Xenopus tropicalis mdh2 Malate dehydrogenase

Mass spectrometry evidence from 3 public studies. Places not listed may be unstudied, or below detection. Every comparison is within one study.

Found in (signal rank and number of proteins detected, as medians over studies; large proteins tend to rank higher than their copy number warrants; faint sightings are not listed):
- embryo  no. 27 of 1900 (1 study)
- toe tip  no. 77 of 2300 (1 study)
- back skin  no. 120 of 2100 (1 study)
- toe tip with claw  no. 160 of 2100 (1 study)

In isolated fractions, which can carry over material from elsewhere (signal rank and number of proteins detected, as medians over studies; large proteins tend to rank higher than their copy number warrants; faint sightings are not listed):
- skin, stratum corneum  no. 170 of 1200 (1 study)